GrpE protein homolog (Os08g0338700) in Oryza sativa

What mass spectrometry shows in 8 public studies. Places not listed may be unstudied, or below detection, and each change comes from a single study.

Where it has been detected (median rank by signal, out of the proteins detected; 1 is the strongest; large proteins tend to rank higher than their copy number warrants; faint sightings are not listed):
- cultured cells | rank 870 of 1900 (1 study)
- seed | rank 2100 of 6000 (1 study)
- seedling | rank 1800 of 4200 (1 study)
- shoot (Oryza sativa with Rhizoctonia solani) | rank 2200 of 4300 (1 study)
- shoot | rank 2400 of 4300 (1 study)
- leaf | rank 3500 of 7500 (5 studies, 770 to 4100)

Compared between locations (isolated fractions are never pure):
- Oryza sativa; seed vs leaf: 2.2-fold higher (n=3)